**Saccharomyces cerevisiae COQ2 4-hydroxybenzoate polyprenyltransferase, mitochondrial**

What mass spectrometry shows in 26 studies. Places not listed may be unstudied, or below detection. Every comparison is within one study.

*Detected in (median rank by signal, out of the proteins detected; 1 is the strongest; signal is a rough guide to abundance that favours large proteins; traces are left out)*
cultured cells; #1900 of 4000 (20 studies, middle half 1700 to 2300)

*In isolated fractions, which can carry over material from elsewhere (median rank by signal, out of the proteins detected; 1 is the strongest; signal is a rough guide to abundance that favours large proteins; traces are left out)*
cultured cells, mitochondria; #750 of 2700 (2 studies, 400 to 1100)

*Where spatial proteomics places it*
mitochondrion; yeast cells

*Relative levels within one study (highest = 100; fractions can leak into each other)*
fractions of cultured cells: ER membranes, Rtn1 immunoisolation 100, carbonate-washed membranes 62, crude membranes 25, whole 17

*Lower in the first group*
Saccharomyces cerevisiae cells grown in synthetic complete glucose medium | ups1Δ vs wild type | 2.6-fold (n=4)
mitochondria isolated from Saccharomyces cerevisiae YPH499 cells | Sam37 S194E,S199E,T201E phosphomimetic mutant vs wild type, both at 37 °C | 1.5-fold (n=4)

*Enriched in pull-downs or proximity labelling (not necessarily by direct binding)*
streptavidin pull-downs of biotinylated proteins from isolated mitochondria of Saccharomyces cerevisiae | intermembrane space APEX vs no APEX, wild type | quantified only in WT IMS-APEX (n=4)

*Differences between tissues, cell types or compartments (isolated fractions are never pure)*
Saccharomyces cerevisiae cells expressing Elo3 bait grown in SCD complete medium | Elo3-isolated ER membranes vs whole cell lysate | 7.1-fold higher (n=3)
Saccharomyces cerevisiae cells expressing Rtn1 bait grown in SCD complete medium | Rtn1-isolated ER membranes vs whole cell lysate | 7.1-fold higher (n=3)